# Mouse RAW 264.7 macrophage proteins captured by cap0 versus 5'-hydroxyl double-stranded RNA

Proteins from RAW 264.7 mouse macrophage lysates were pulled down with bead-bound double-stranded RNA carrying a cap0 structure (an N7-methylguanosine cap without 2'-O-methylation of the first nucleotide) or with the same RNA ending in a 5' hydroxyl. Cellular mRNAs carry a cap1 structure, so cap0 RNA resembles some viral RNAs and can be recognised by innate immune effectors such as IFIT1.

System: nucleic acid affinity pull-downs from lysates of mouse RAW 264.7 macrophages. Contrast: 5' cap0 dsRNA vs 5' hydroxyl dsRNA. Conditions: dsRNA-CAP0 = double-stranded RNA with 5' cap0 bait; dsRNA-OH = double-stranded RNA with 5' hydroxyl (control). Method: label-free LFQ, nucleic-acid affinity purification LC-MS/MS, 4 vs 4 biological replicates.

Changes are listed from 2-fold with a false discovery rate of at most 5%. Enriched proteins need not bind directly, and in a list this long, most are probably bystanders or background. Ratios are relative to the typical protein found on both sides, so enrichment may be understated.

Of 286 proteins compared, 107 were enriched.

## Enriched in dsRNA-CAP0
symbol	accession	description	fold change
Eif4g1	Q6NZJ6	Eukaryotic translation initiation factor 4 gamma 1	76000×
Gemin4	Q6P6L6	Gem (Nuclear organelle) associated protein 4	4400×
Cmtr1	Q9DBC3	Cap-specific mRNA (nucleoside-2'-O-)-methyltransferase 1	3800×
Gemin5	Q8BX17	Gem-associated protein 5	3400×
Eif3h	Q91WK2	Eukaryotic translation initiation factor 3 subunit H	1800×
Ddx20	Q9JJY4	Probable ATP-dependent RNA helicase DDX20	1800×
Eif3b	Q8JZQ9	Eukaryotic translation initiation factor 3 subunit B	1700×
Parn	Q8VDG3	Poly(A)-specific ribonuclease PARN	1000×
Dhx15	O35286	ATP-dependent RNA helicase DHX15	620×
Cdkn2aipnl	Q9D211	CDKN2AIP N-terminal-like protein	410×
Eif3i	Q9QZD9	Eukaryotic translation initiation factor 3 subunit I	380×
Eif4g3	Q80XI3	Eukaryotic translation initiation factor 4 gamma 3	330×
Xrn2	Q9DBR1	5'-3' exoribonuclease 2	280×
Eif3a	P23116	Eukaryotic translation initiation factor 3 subunit A	220×
Pabpc1	P29341	Polyadenylate-binding protein 1	190×
Hnrnpab	Q99020	Heterogeneous nuclear ribonucleoprotein A/B	130×
Eif3d	O70194	Eukaryotic translation initiation factor 3 subunit D	130×
Ncbp3	Q8BZR9	Nuclear cap-binding protein subunit 3	110×
Rack1	P68040	Small ribosomal subunit protein RACK1	110×
Pabpc4	Q6PHQ9	Polyadenylate-binding protein	100×
Snrpd2	P62317	Small nuclear ribonucleoprotein Sm D2	83×
Snrpb/Snrpn	P27048	Small nuclear ribonucleoprotein-associated protein B	63×
Snrpd1	P62315	Small nuclear ribonucleoprotein Sm D1	61×
Eif4a1	P60843	Eukaryotic initiation factor 4A-I	56×
Snrnp70	Q62376	U1 small nuclear ribonucleoprotein 70 kDa	53×
Msi2	Q920Q6	RNA-binding protein Musashi homolog 2	32×
Rbms1	Q91W59	RNA-binding motif, single-stranded-interacting protein 1	29×
Snrpf	P62307	Small nuclear ribonucleoprotein F	26×
Xrn1	P97789	5'-3' exoribonuclease 1	24×
Snrpa	Q62189	U1 small nuclear ribonucleoprotein A	20×
Rps15	P62843	Small ribosomal subunit protein uS19	16×
Snrpg	P62309	Small nuclear ribonucleoprotein G	15×
Phax	Q9JJT9	Phosphorylated adapter RNA export protein	15×
Lsm2	O35900	U6 snRNA-associated Sm-like protein LSm2	12×
Rps5	P97461	Small ribosomal subunit protein uS7	12×
Ago2	Q8CJG0	Protein argonaute-2	11×
Rps28	P62858	Small ribosomal subunit protein eS28	11×
Lsm4	Q9QXA5	U6 snRNA-associated Sm-like protein LSm4	10×
Txn	P10639	Thioredoxin	9.1×
Patl1	Q3TC46	Protein PAT1 homolog 1	8.8×
Rps2	P25444	Small ribosomal subunit protein uS5	8.5×
Lsm3	P62311	U6 snRNA-associated Sm-like protein LSm3	8.2×
Rps17	P63276	Small ribosomal subunit protein eS17	8.1×
Rpsa	P14206	Small ribosomal subunit protein uS2	7.8×
Rps24	P62849	Small ribosomal subunit protein eS24	7.8×
Ssb	P32067	Lupus La protein homolog	5.9×
Rps27	Q6ZWU9	Small ribosomal subunit protein eS27	4.8×
Syncrip	Q7TMK9	Heterogeneous nuclear ribonucleoprotein Q	4.7×
Rps18	P62270	Small ribosomal subunit protein uS13	4.4×
Aptx	Q7TQC5	Aprataxin	4×
Rps3a	P97351	Small ribosomal subunit protein eS1	3.9×
Rps8	P62242	Small ribosomal subunit protein eS8	3.9×
Rps13	P62301	Small ribosomal subunit protein uS15	3.7×
Ybx1	P62960	Y-box-binding protein 1	3.7×
Rpl18a	P62717	Large ribosomal subunit protein eL20	3.5×
Rigi	Q6Q899	Antiviral innate immune response receptor RIG-I	3.4×
Rps15a	P62245	Small ribosomal subunit protein uS8	3.2×
Rps21	Q9CQR2	Small ribosomal subunit protein eS21	3×
Rps20	P60867	Small ribosomal subunit protein uS10	3×
Rps7	P62082	Small ribosomal subunit protein eS7	2.9×
Rps25	P62852	Small ribosomal subunit protein eS25	2.9×
Rps16	P14131	Small ribosomal subunit protein uS9	2.6×
Lsm1	Q8VC85	U6 snRNA-associated Sm-like protein LSm1	2.5×
Gm6793	B2RXM2	Heterogeneous nuclear ribonucleoprotein A3	2.5×
Rps19	Q9CZX8	Small ribosomal subunit protein eS19	2.4×
Rpl8	P62918	Large ribosomal subunit protein uL2	2.3×
Rps14	P62264	Small ribosomal subunit protein uS11	2.3×
Rps3	P62908	Small ribosomal subunit protein uS3	2.2×
Mov10	P23249	Putative helicase MOV-10	2.1×
Rps23	P62267	Small ribosomal subunit protein uS12	2.1×

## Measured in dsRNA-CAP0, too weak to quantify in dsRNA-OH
gene	accession	name	replicates detected
Ncbp1	Q3UYV9	Nuclear cap-binding protein subunit 1	4/4
Eif4enif1	Q9EST3	Eukaryotic translation initiation factor 4E transporter	4/4
Smn1	P97801	Survival motor neuron protein	4/4
Ncbp2	Q9CQ49	Nuclear cap-binding protein subunit 2	4/4
Eif3c	Q8R1B4	Eukaryotic translation initiation factor 3 subunit C	4/4
Eif4ebp2	P70445	Eukaryotic translation initiation factor 4E-binding protein 2	4/4
Gemin2	Q9CQQ4	Gem-associated protein 2	4/4
Ifit1	Q64282	Antiviral innate immune response effector IFIT1	4/4
Eif3e	P60229	Eukaryotic translation initiation factor 3 subunit E	4/4
Gemin6	Q9CX53	Gem-associated protein 6	4/4
Eif3f	Q9DCH4	Eukaryotic translation initiation factor 3 subunit F	4/4
Cdkn2aip	Q8BI72	CDKN2A-interacting protein	4/4
Cmtr2	Q8BWQ4	Cap-specific mRNA (nucleoside-2'-O-)-methyltransferase 2	4/4
Qki	Q9QYS9	KH domain-containing RNA-binding protein QKI	4/4
Eif3j1/Eif3j2	Q3UGC7	Eukaryotic translation initiation factor 3 subunit J-A	4/4
Hnrnpd	Q60668	Heterogeneous nuclear ribonucleoprotein D0	4/4
Gemin8	Q8BHE1	Gem-associated protein 8	4/4
R3hcc1	Q8BSI6	R3H and coiled-coil domain-containing protein 1	4/4
Nelfe	P19426	Negative elongation factor E	4/4
Rps12	P63323	Small ribosomal subunit protein eS12	4/4
Eif3k	Q9DBZ5	Eukaryotic translation initiation factor 3 subunit K	4/4
Rbm45	Q8BHN5	RNA-binding protein 45	4/4
Rbms2	Q8VC70	RNA-binding motif, single-stranded-interacting protein 2	4/4
Kpna3	O35344	Importin subunit alpha-4	4/4
Ifit1bl2	Q3U687	Interferon induced protein with tetratricopeptide repeats 1B like 2	4/4
Eif4e3	Q9DBB5	Eukaryotic translation initiation factor 4E type 3	4/4
Lsm6	P62313	U6 snRNA-associated Sm-like protein LSm6	4/4
Dhx36	Q8VHK9	ATP-dependent DNA/RNA helicase DHX36	4/4
Dazap1	Q9JII5	DAZ-associated protein 1	4/4
Pus10	Q9D3U0	tRNA pseudouridine synthase Pus10	4/4
Gemin7	Q9CWY4	Gem-associated protein 7	4/4
Ifit3	Q64345	Interferon-induced protein with tetratricopeptide repeats 3	4/4
Rpl14	Q9CR57	Large ribosomal subunit protein eL14	4/4
Kpna2	P52293	Importin subunit alpha-1	4/4
Rbmxl1	Q91VM5	RNA binding motif protein, X-linked-like-1	4/4
Znf277	E9Q6D6	Zinc finger protein 277	4/4
Prmt5	Q8CIG8	Protein arginine N-methyltransferase 5	4/4

Cap-recognising proteins dominate the enriched set, including the nuclear cap-binding complex (Ncbp1, Ncbp2, Ncbp3), Eif4g1 with several eIF3 subunits, and the cap 2'-O-methyltransferases Cmtr1 and Cmtr2. IFIT1, which targets RNA lacking 2'-O-methylation, was detected only with the capped bait. Components of the SMN complex (Smn1, Ddx20, Gemin2, Gemin4, Gemin5, Gemin6) and Sm proteins are also prominent; Gemin5 is known to bind the m7G cap.